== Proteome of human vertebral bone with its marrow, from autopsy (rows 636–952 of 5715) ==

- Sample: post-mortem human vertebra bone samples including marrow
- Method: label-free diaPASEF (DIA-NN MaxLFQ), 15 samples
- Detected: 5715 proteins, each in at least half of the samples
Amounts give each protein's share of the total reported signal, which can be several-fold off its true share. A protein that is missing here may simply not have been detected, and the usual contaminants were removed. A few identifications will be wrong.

- CORO1B, Coronin-1B	0.026%
- GUSB, Beta-glucuronidase	0.026%
- RPL19, Large ribosomal subunit protein eL19	0.026%
- HMOX1, Heme oxygenase 1	0.026%
- ILF3, Interleukin enhancer-binding factor 3	0.026%
- PGM1, Phosphoglucomutase-1	0.026%
- U2AF2, Splicing factor U2AF 65 kDa subunit	0.026%
- PKLR, Pyruvate kinase PKLR	0.026%
- CISD2, CDGSH iron-sulfur domain-containing protein 2	0.026%
- MYO1F, Unconventional myosin-If	0.025%
- LRG1, Leucine-rich alpha-2-glycoprotein	0.025%
- RIC8B, Chaperone Ric-8B	0.025%
- LRRC59, Leucine-rich repeat-containing protein 59	0.025%
- EIF2S1, Eukaryotic translation initiation factor 2 subunit 1	0.025%
- ALDH9A1, 4-trimethylaminobutyraldehyde dehydrogenase	0.025%
- NSF, Vesicle-fusing ATPase	0.025%
- PGM2, Phosphopentomutase	0.025%
- TAF1, Transcription initiation factor TFIID subunit 1	0.025%
- SLC25A3, Solute carrier family 25 member 3	0.025%
- DCN, Decorin	0.025%
- PGAM1, Phosphoglycerate mutase 1	0.025%
- VDAC3, Non-selective voltage-gated ion channel VDAC3	0.025%
- OGDH, 2-oxoglutarate dehydrogenase complex component E1	0.025%
- LMAN1, Protein ERGIC-53	0.025%
- PSMC3, 26S proteasome regulatory subunit 6A	0.025%
- MEPE, Matrix extracellular phosphoglycoprotein	0.025%
- SSB, Lupus La protein	0.025%
- PFDN6, Prefoldin subunit 6	0.025%
- RPL36, Large ribosomal subunit protein eL36	0.025%
- COPA, Coatomer subunit alpha	0.025%
- SHROOM3, Protein Shroom3	0.025%
- SRP9, Signal recognition particle 9 kDa protein	0.024%
- HNRNPR, Heterogeneous nuclear ribonucleoprotein R	0.024%
- U2AF1, Splicing factor U2AF 35 kDa subunit	0.024%
- BLVRA, Biliverdin reductase A	0.024%
- FTSJ1, tRNA (cytidine(32)/guanosine(34)-2'-O)-methyltransferase	0.024%
- PCMT1, Protein-L-isoaspartate(D-aspartate) O-methyltransferase	0.024%
- UQCRH, Cytochrome b-c1 complex subunit 6, mitochondrial	0.024%
- SCCPDH, Saccharopine dehydrogenase-like oxidoreductase	0.024%
- PRPS1, Ribose-phosphate pyrophosphokinase 1	0.024%
- MCM5, DNA replication licensing factor MCM5	0.024%
- AOC2/AOC3, Amine oxidase [copper-containing] 2	0.024%
- HNRNPF, Heterogeneous nuclear ribonucleoprotein F	0.024%
- NUDT21, Cleavage and polyadenylation specificity factor subunit 5	0.024%
- DYNLRB1, Dynein light chain roadblock-type 1	0.024%
- FEN1, Flap endonuclease 1	0.024%
- PHB2, Prohibitin-2	0.024%
- NAPA, Alpha-soluble NSF attachment protein	0.024%
- TBCA, Tubulin-specific chaperone A	0.024%
- USP14, Ubiquitin carboxyl-terminal hydrolase 14	0.024%
- ETFA, Electron transfer flavoprotein subunit alpha, mitochondrial	0.024%
- ATP5MF, ATP synthase F(0) complex subunit f, mitochondrial	0.024%
- LRPPRC, Leucine-rich PPR motif-containing protein, mitochondrial	0.024%
- MT-CO2, Cytochrome c oxidase subunit 2	0.024%
- IGHG4, Immunoglobulin heavy constant gamma 4	0.024%
- CD63, CD63 antigen	0.024%
- CD59, CD59 glycoprotein	0.024%
- MPST, 3-mercaptopyruvate sulfurtransferase	0.024%
- GCLM, Glutamate--cysteine ligase regulatory subunit	0.024%
- RCC2, Protein RCC2	0.024%
- DHX9, ATP-dependent RNA helicase A	0.024%
- AK3, GTP:AMP phosphotransferase AK3, mitochondrial	0.024%
- CILP, Cartilage intermediate layer protein 1	0.024%
- SCP2, Sterol carrier protein 2	0.024%
- DAD1, Dolichyl-diphosphooligosaccharide--protein glycosyltransferase subunit DAD1	0.024%
- KPNB1, Importin subunit beta-1	0.023%
- EIF3E, Eukaryotic translation initiation factor 3 subunit E	0.023%
- ILF2, Interleukin enhancer-binding factor 2	0.023%
- NASP, Nuclear autoantigenic sperm protein	0.023%
- HK1, Hexokinase-1	0.023%
- IGHV3-7, Immunoglobulin heavy variable 3-7	0.023%
- TMED10, Transmembrane emp24 domain-containing protein 10	0.023%
- PSMC2, 26S proteasome regulatory subunit 7	0.023%
- MAPK1, Mitogen-activated protein kinase 1	0.023%
- ST13P5, Putative protein FAM10A5	0.023%
- RBM8A, RNA-binding protein 8A	0.023%
- APOA2, Apolipoprotein A-II	0.023%
- CLTA, Clathrin light chain A	0.023%
- SNAP23, Synaptosomal-associated protein 23	0.023%
- ELAVL1, ELAV-like protein 1	0.023%
- RPL27, Large ribosomal subunit protein eL27	0.023%
- ITIH2, Inter-alpha-trypsin inhibitor heavy chain H2	0.023%
- HARS1, Histidine--tRNA ligase, cytoplasmic	0.023%
- MCM7, DNA replication licensing factor MCM7	0.023%
- TMSB4X, Thymosin beta-4	0.023%
- HK3, Hexokinase-3	0.023%
- HNRNPUL2, Heterogeneous nuclear ribonucleoprotein U-like protein 2	0.023%
- UQCRFS1, Cytochrome b-c1 complex subunit Rieske, mitochondrial	0.023%
- TPP2, Tripeptidyl-peptidase 2	0.023%
- RAC1, Ras-related C3 botulinum toxin substrate 1	0.023%
- ATP6V1E1, V-type proton ATPase subunit E 1	0.023%
- MZB1, Marginal zone B- and B1-cell-specific protein	0.023%
- ADSS2, Adenylosuccinate synthetase isozyme 2	0.022%
- APCS, Serum amyloid P-component	0.022%
- UTRN, Utrophin	0.022%
- CDC37, Hsp90 co-chaperone Cdc37	0.022%
- SETX, Probable helicase senataxin	0.022%
- PLEC, Plectin	0.022%
- CTSS, Cathepsin S	0.022%
- AP2M1, AP-2 complex subunit mu	0.022%
- MCM4, DNA replication licensing factor MCM4	0.022%
- PSMB9, Proteasome subunit beta type-9	0.022%
- WDR87, WD repeat-containing protein 87	0.022%
- SEC11A, Signal peptidase complex catalytic subunit SEC11A	0.022%
- PTPRC, Receptor-type tyrosine-protein phosphatase C	0.022%
- IMMT, MICOS complex subunit MIC60	0.022%
- ACO2, Aconitate hydratase, mitochondrial	0.022%
- RAB43, Ras-related protein Rab-43	0.022%
- ITIH4, Inter-alpha-trypsin inhibitor heavy chain H4	0.022%
- TUBB8, Tubulin beta-8 chain	0.022%
- CPVL, Probable serine carboxypeptidase CPVL	0.022%
- SKP1, S-phase kinase-associated protein 1	0.022%
- CMPK1, UMP-CMP kinase	0.022%
- ARL6IP5, PRA1 family protein 3	0.022%
- GATD3, Glutamine amidotransferase-like class 1 domain-containing protein 3, mitochondrial	0.022%
- RUVBL1, RuvB-like 1	0.022%
- KNG1, Kininogen-1	0.022%
- C1QBP, Complement component 1 Q subcomponent-binding protein, mitochondrial	0.022%
- TRIM28, Transcription intermediary factor 1-beta	0.021%
- FABP3, Fatty acid-binding protein, heart	0.021%
- PSMC6, 26S proteasome regulatory subunit 10B	0.021%
- VAMP4, Vesicle-associated membrane protein 4	0.021%
- AKR1B1, Aldo-keto reductase family 1 member B1	0.021%
- DDX5, Probable ATP-dependent RNA helicase DDX5	0.021%
- FLOT1, Flotillin-1	0.021%
- DYNC1H1, Cytoplasmic dynein 1 heavy chain 1	0.021%
- CROCC, Rootletin	0.021%
- TSN, Translin	0.021%
- CHIT1, Chitotriosidase-1	0.021%
- COL6A1, Collagen alpha-1(VI) chain	0.021%
- DDX1, ATP-dependent RNA helicase DDX1	0.021%
- MAP2K3, Dual specificity mitogen-activated protein kinase kinase 3	0.021%
- OSBPL8, Oxysterol-binding protein-related protein 8	0.021%
- GSR, Glutathione reductase, mitochondrial	0.021%
- ACLY, ATP-citrate synthase	0.021%
- PTX3, Pentraxin-related protein PTX3	0.021%
- CCS, Copper chaperone for superoxide dismutase	0.021%
- RAP2A/RAP2B/RAP2C, Ras-related protein Rap-2a	0.021%
- AP2A1, AP-2 complex subunit alpha-1	0.021%
- RPL3, Large ribosomal subunit protein uL3	0.021%
- POTEI/POTEKP, POTE ankyrin domain family member I	0.021%
- METTL15, 12S rRNA N(4)-cytidine methyltransferase METTL15	0.021%
- PLBD1, Phospholipase B-like 1	0.021%
- PHLDB1, Pleckstrin homology-like domain family B member 1	0.021%
- PNRC1, Proline-rich nuclear receptor coactivator 1	0.021%
- FUBP1, Far upstream element-binding protein 1	0.021%
- SEC31A, Protein transport protein Sec31A	0.021%
- EZR, Ezrin	0.02%
- ESD, S-formylglutathione hydrolase	0.02%
- ITGB1, Integrin beta-1	0.02%
- PRDX4, Peroxiredoxin-4	0.02%
- STEAP3, Metalloreductase STEAP3	0.02%
- COPB2, Coatomer subunit beta'	0.02%
- HSD17B10, 3-hydroxyacyl-CoA dehydrogenase type-2	0.02%
- IGHV6-1, Immunoglobulin heavy variable 6-1	0.02%
- PFDN2, Prefoldin subunit 2	0.02%
- SERPINB10, Serpin B10	0.02%
- ARG1, Arginase-1	0.02%
- CLEC12A, C-type lectin domain family 12 member A	0.02%
- PSMA2, Proteasome subunit alpha type-2	0.02%
- CPNE1, Copine-1	0.02%
- TPR, Nucleoprotein TPR	0.02%
- HDGF, Hepatoma-derived growth factor	0.02%
- STAT3, Signal transducer and activator of transcription 3	0.02%
- IGHG3, Immunoglobulin heavy constant gamma 3	0.02%
- SEC24C, Protein transport protein Sec24C	0.02%
- HNRNPA0, Heterogeneous nuclear ribonucleoprotein A0	0.02%
- GP1BB, Platelet glycoprotein Ib beta chain	0.02%
- AP2B1/AP1B1, AP-2 complex subunit beta	0.02%
- RPS14, Small ribosomal subunit protein uS11	0.02%
- OSTF1, Osteoclast-stimulating factor 1	0.02%
- GNB1, Guanine nucleotide-binding protein G(I)/G(S)/G(T) subunit beta-1	0.02%
- VPS35, Vacuolar protein sorting-associated protein 35	0.02%
- RSU1, Ras suppressor protein 1	0.02%
- EIF3I, Eukaryotic translation initiation factor 3 subunit I	0.02%
- HP1BP3, Heterochromatin protein 1-binding protein 3	0.02%
- PMVK, Phosphomevalonate kinase	0.02%
- ATP5MG, ATP synthase F(0) complex subunit g, mitochondrial	0.02%
- CREG1, Protein CREG1	0.02%
- PSMD2, 26S proteasome non-ATPase regulatory subunit 2	0.019%
- CYRIB, CYFIP-related Rac1 interactor B	0.019%
- TGM2, Protein-glutamine gamma-glutamyltransferase 2	0.019%
- TMED5, Transmembrane emp24 domain-containing protein 5	0.019%
- ATP5PB, ATP synthase peripheral stalk subunit b, mitochondrial	0.019%
- NPC2, NPC intracellular cholesterol transporter 2	0.019%
- NCF2, Neutrophil cytosol factor 2	0.019%
- M6PR, Cation-dependent mannose-6-phosphate receptor	0.019%
- UBE2O, (E3-independent) E2 ubiquitin-conjugating enzyme	0.019%
- RPS4Y1/RPS4X, Small ribosomal subunit protein eS4, Y isoform 1	0.019%
- DDX3X/DDX3Y, ATP-dependent RNA helicase DDX3X	0.019%
- CAPG, Macrophage-capping protein	0.019%
- CYCS, Cytochrome c	0.019%
- FBLL1, RNA 2'-O-methyltransferase FBLL1	0.019%
- CKAP4, Cytoskeleton-associated protein 4	0.019%
- ATP5PF, ATP synthase peripheral stalk subunit F6, mitochondrial	0.019%
- CBR1, Carbonyl reductase [NADPH] 1	0.019%
- MLEC, Malectin	0.019%
- ARHGAP1, Rho GTPase-activating protein 1	0.019%
- DDB1, DNA damage-binding protein 1	0.019%
- STAT1, Signal transducer and activator of transcription 1-alpha/beta	0.019%
- GATD1, Glutamine amidotransferase-like class 1 domain-containing protein 1	0.019%
- RTEL1, Regulator of telomere elongation helicase 1	0.019%
- DHX15, ATP-dependent RNA helicase DHX15	0.019%
- USP5, Ubiquitin carboxyl-terminal hydrolase 5	0.019%
- NDUFS3, NADH dehydrogenase [ubiquinone] iron-sulfur protein 3, mitochondrial	0.019%
- TPD52L2, Tumor protein D54	0.019%
- DPYSL2, Dihydropyrimidinase-related protein 2	0.019%
- BSG, Basigin	0.019%
- LUM, Lumican	0.019%
- EPB42, Protein 4.2	0.019%
- HSPA4, Heat shock 70 kDa protein 4	0.019%
- DNAJC8, DnaJ homolog subfamily C member 8	0.019%
- EPB41, Protein 4.1	0.018%
- UQCRB, Cytochrome b-c1 complex subunit 7	0.018%
- PTBP2, Polypyrimidine tract-binding protein 2	0.018%
- GLOD4, Glyoxalase domain-containing protein 4	0.018%
- TRAPPC3, Trafficking protein particle complex subunit 3	0.018%
- PSMB3, Proteasome subunit beta type-3	0.018%
- TMA7, Translation machinery-associated protein 7	0.018%
- COX6B1, Cytochrome c oxidase subunit 6B1	0.018%
- OLA1, Obg-like ATPase 1	0.018%
- RUVBL2, RuvB-like 2	0.018%
- C4BPA, C4b-binding protein alpha chain	0.018%
- GAR1, H/ACA ribonucleoprotein complex subunit 1	0.018%
- MYLK, Myosin light chain kinase, smooth muscle	0.018%
- EIF3C, Eukaryotic translation initiation factor 3 subunit C	0.018%
- PGRMC1, Membrane-associated progesterone receptor component 1	0.018%
- PSMD1, 26S proteasome non-ATPase regulatory subunit 1	0.018%
- ACAN, Aggrecan core protein	0.018%
- MCEMP1, Mast cell-expressed membrane protein 1	0.018%
- DLAT, Dihydrolipoyllysine-residue acetyltransferase component of pyruvate dehydrogenase complex, mitochondrial	0.018%
- SUMO3, Small ubiquitin-related modifier 3	0.018%
- ANP32E, Acidic leucine-rich nuclear phosphoprotein 32 family member E	0.018%
- SSR4, Translocon-associated protein subunit delta	0.018%
- CHAD, Chondroadherin	0.018%
- GET3, ATPase GET3	0.018%
- HEMGN, Hemogen	0.018%
- RPL13A, Large ribosomal subunit protein uL13	0.018%
- F13A1, Coagulation factor XIII A chain	0.018%
- MOGS, Mannosyl-oligosaccharide glucosidase	0.018%
- NNT, NAD(P) transhydrogenase, mitochondrial	0.018%
- KIF21B, Kinesin-like protein KIF21B	0.018%
- ATP5ME, ATP synthase F(0) complex subunit e, mitochondrial	0.018%
- NEDD8, Ubiquitin-like protein NEDD8	0.018%
- TARS1, Threonine--tRNA ligase 1, cytoplasmic	0.018%
- INCENP, Inner centromere protein	0.017%
- SDHA, Succinate dehydrogenase [ubiquinone] flavoprotein subunit, mitochondrial	0.017%
- SYNCRIP, Heterogeneous nuclear ribonucleoprotein Q	0.017%
- CAST, Calpastatin	0.017%
- OXSR1, Serine/threonine-protein kinase OSR1	0.017%
- GPR89A/GPR89B, Golgi pH regulator A	0.017%
- TXNDC12, Thioredoxin domain-containing protein 12	0.017%
- LAMTOR5, Ragulator complex protein LAMTOR5	0.017%
- KHSRP, Far upstream element-binding protein 2	0.017%
- GART, Trifunctional purine biosynthetic protein adenosine-3	0.017%
- EIF3H, Eukaryotic translation initiation factor 3 subunit H	0.017%
- SAP18, Histone deacetylase complex subunit SAP18	0.017%
- GALM, Galactose mutarotase	0.017%
- PNPO, Pyridoxine-5'-phosphate oxidase	0.017%
- SQOR, Sulfide:quinone oxidoreductase, mitochondrial	0.017%
- MATR3, Matrin-3	0.017%
- RAD23B, UV excision repair protein RAD23 homolog B	0.017%
- HNRNPDL, Heterogeneous nuclear ribonucleoprotein D-like	0.017%
- APOC1, Apolipoprotein C-I	0.017%
- PSMD11, 26S proteasome non-ATPase regulatory subunit 11	0.017%
- EIF4A3, Eukaryotic initiation factor 4A-III	0.017%
- CHI3L1, Chitinase-3-like protein 1	0.017%
- PSMD9, 26S proteasome non-ATPase regulatory subunit 9	0.017%
- GRB2, Growth factor receptor-bound protein 2	0.017%
- GNAI2, Guanine nucleotide-binding protein G(i) subunit alpha-2	0.017%
- PABPN1, Polyadenylate-binding protein 2	0.017%
- NAPRT, Nicotinate phosphoribosyltransferase	0.017%
- PML, Protein PML	0.017%
- SCARB2, Lysosome membrane protein 2	0.017%
- AMPD3, AMP deaminase 3	0.017%
- RAD23A, UV excision repair protein RAD23 homolog A	0.017%
- LANCL1, Glutathione S-transferase LANCL1	0.017%
- KCNAB2, Voltage-gated potassium channel subunit beta-2	0.017%
- CYFIP1/CYFIP2, Cytoplasmic FMR1-interacting protein 1	0.017%
- TPSB2/TPSAB1, Tryptase beta-2	0.017%
- HSD17B4, Peroxisomal multifunctional enzyme type 2	0.017%
- INA, Alpha-internexin	0.017%
- PTBP1, Polypyrimidine tract-binding protein 1	0.017%
- H2BC1, Histone H2B type 1-A	0.017%
- SNRPD2, Small nuclear ribonucleoprotein Sm D2	0.017%
- LSM6, U6 snRNA-associated Sm-like protein LSm6	0.017%
- PRPS2/PRPS1, Ribose-phosphate pyrophosphokinase 2	0.017%
- IQGAP2, Ras GTPase-activating-like protein IQGAP2	0.016%
- HRG, Histidine-rich glycoprotein	0.016%
- SNRPA, U1 small nuclear ribonucleoprotein A	0.016%
- ATP6AP1, V-type proton ATPase subunit S1	0.016%
- OLFM4, Olfactomedin-4	0.016%
- NECAP2, Adaptin ear-binding coat-associated protein 2	0.016%
- CYBB, NADPH oxidase 2	0.016%
- HLA-C, HLA class I histocompatibility antigen, C alpha chain	0.016%
- PDCD6, Programmed cell death protein 6	0.016%
- PSMC1, 26S proteasome regulatory subunit 4	0.016%
- MAGOH/MAGOHB, Protein mago nashi homolog	0.016%
- RNPEP, Aminopeptidase B	0.016%
- ABHD14B, Putative protein-lysine deacylase ABHD14B	0.016%
- CHMP4B, Charged multivesicular body protein 4b	0.016%
- PURA, Transcriptional activator protein Pur-alpha	0.016%
- ATP6V1B2, V-type proton ATPase subunit B, brain isoform	0.016%
- DTYMK, Thymidylate kinase	0.016%
- GFUS, GDP-L-fucose synthase	0.016%
- MAT2B, Methionine adenosyltransferase 2 subunit beta	0.016%
- AP1B1, AP-1 complex subunit beta-1	0.016%
- POR, NADPH--cytochrome P450 reductase	0.016%
- RNASET2, Ribonuclease T2	0.016%
- RAP2B, Ras-related protein Rap-2b	0.016%
- ABRACL, Costars family protein ABRACL	0.016%
- TRIM71, E3 ubiquitin-protein ligase TRIM71	0.016%
- EIF3G, Eukaryotic translation initiation factor 3 subunit G	0.016%
- RPL18A, Large ribosomal subunit protein eL20	0.016%
- FLNB, Filamin-B	0.016%
- SAR1A, Small COPII coat GTPase SAR1A	0.016%
- RAB32, Ras-related protein Rab-32	0.016%